**LKHA4 (Leucine aminopeptidase), Arabidopsis thaliana**

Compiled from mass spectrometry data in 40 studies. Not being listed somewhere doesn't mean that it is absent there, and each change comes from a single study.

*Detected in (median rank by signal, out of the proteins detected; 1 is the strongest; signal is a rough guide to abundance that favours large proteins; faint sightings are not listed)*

- cell suspension culture	no. 270 of 4800 (1 study)
- seed	no. 860 of 7800 (1 study)
- root	no. 1200 of 5700 (6 studies, 470 to 3800)
- mature pollen	no. 980 of 3700 (1 study)
- cultured cells	no. 980 of 3500 (3 studies, 800 to 1000)
- dry seed	no. 900 of 2800 (1 study)
- whole plant	no. 2000 of 4800 (4 studies, 1100 to 4600)
- leaf epidermis	no. 1900 of 3700 (1 study)
- leaf	no. 1800 of 3200 (3 studies, 1600 to 2200)
- seedling	no. 2300 of 4800 (14 studies, middle half 1800 to 2700)
- shoot	no. 2100 of 3700 (3 studies, 1500 to 2600)
- rosette	no. 2200 of 4000 (2 studies, 1700 to 2700)

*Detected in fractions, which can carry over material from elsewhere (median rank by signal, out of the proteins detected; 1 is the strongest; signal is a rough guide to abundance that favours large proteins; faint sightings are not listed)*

- cell suspension culture, soluble fraction	no. 520 of 6000 (1 study)
- hypocotyl, cytosol	no. 470 of 2900 (1 study)
- seed, monosomes	no. 1000 of 6300 (1 study)
- seed, polysomes	no. 1200 of 5300 (1 study)

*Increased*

- heterozygous uS10c deletion vs wild type [3-day-old Arabidopsis thaliana seedlings]: 1.6x (n=3)
- carbon starvation vs control with carbon [Arabidopsis thaliana Col-0 plants]: 1.6x (n=4)

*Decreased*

- var1-1 mutant vs wild type, under cold stress at 12 °C [whole Arabidopsis thaliana plants]: 4.1x (n=3)